Saccharomyces cerevisiae SCJ1 DnaJ-related protein SCJ1

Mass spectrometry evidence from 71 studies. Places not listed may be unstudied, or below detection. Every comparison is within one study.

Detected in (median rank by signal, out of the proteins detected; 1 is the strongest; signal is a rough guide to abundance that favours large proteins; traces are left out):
cultured cells: #1300 of 3400 (58 studies, middle half 1000 to 1700)

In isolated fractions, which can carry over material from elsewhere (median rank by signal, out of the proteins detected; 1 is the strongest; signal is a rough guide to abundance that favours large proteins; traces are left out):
cultured cells, ER membranes, Rtn1 immunoisolation: #110 of 1600 (1 study)
cultured cells, vacuoles: #360 of 2100 (1 study)
cultured cells, 6,000 g pellet: #540 of 4000 (1 study)
cultured cells, nucleus: #540 of 3400 (2 studies, 230 to 860)
cultured cells, 1,000 g pellet: #670 of 3900 (1 study)
cultured cells, 3,000 g pellet: #680 of 3900 (1 study)
cultured cells, crude membranes: #670 of 3500 (1 study)
cultured cells, chromatin: #800 of 4000 (1 study)
cultured cells, vacuolar membrane: #680 of 2600 (1 study)
cultured cells, 12,000 g pellet: #820 of 3600 (1 study)
cultured cells, mitochondria: #880 of 3500 (2 studies, 580 to 1200)

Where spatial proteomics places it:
endoplasmic reticulum: yeast cells

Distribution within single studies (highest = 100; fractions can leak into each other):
fractions of cultured cells: ER membranes, Rtn1 immunoisolation 100, crude membranes 11, carbonate-washed membranes 8, whole 5
fractions of cultured cells: 6,000 g pellet 100, 3,000 g pellet 79, 1,000 g pellet 73, 12,000 g pellet 40, down to 78,000 g pellet 1

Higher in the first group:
tunicamycin (4 h) vs untreated — wild-type Saccharomyces cerevisiae cells grown in SCD medium — 2.4× (n=4)
tunicamycin (4 h) vs untreated, in rpn4 deletion cells — wild-type Saccharomyces cerevisiae cells grown in SCD medium — 1.6× (n=4)
37 °C for 60 min vs 25 °C, Hsf1-depleted Msn2/4-deleted cells — Saccharomyces cerevisiae cells — 1.8× (n=3)
Hsf1 depletion with Msn2/Msn4 deletion vs wild type, at 37 °C for 60 min — Saccharomyces cerevisiae cells — 1.5× (n=3)
atg13 pho81 double deletion vs wild type, both under nitrogen starvation — Saccharomyces cerevisiae W303-derived yeast cells — 1.6× (n=3)
8 mM DTT (2 h) vs untreated — whole-cell homogenate of Saccharomyces cerevisiae (strain SSY122) cells grown in SCD medium — 1.8× (n=3)
2 ug/ml tunicamycin (3 h) vs untreated — whole-cell homogenate of Saccharomyces cerevisiae (strain SSY122) cells grown in SCD medium — 2.9× (n=3)
37 °C vs 23 °C in wild type — mitochondria isolated from Saccharomyces cerevisiae YPH499 cells — 1.6× (n=4)

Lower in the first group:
tif51A-3 eIF5A mutant vs wild-type, both at 25°C — Saccharomyces cerevisiae BY4741 cells grown in YPD — 4.3× (n=3)
oleate vs glucose as carbon source — whole cells of Saccharomyces cerevisiae strain BY4741 — 1.9× (n=4)

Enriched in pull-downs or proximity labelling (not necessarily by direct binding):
His-Hsc82 pull-down vs untagged strain pull-down — cobalt-affinity pull-downs from UV-irradiated Saccharomyces cerevisiae W303 cells — 2.4× (n=3)

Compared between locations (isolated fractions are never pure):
Elo3-isolated ER membranes vs whole cell lysate — Saccharomyces cerevisiae cells expressing Elo3 bait grown in SCD complete medium — 4× higher (n=3)
Rtn1-isolated ER membranes vs whole cell lysate — Saccharomyces cerevisiae cells expressing Rtn1 bait grown in SCD complete medium — 2.9× higher (n=3)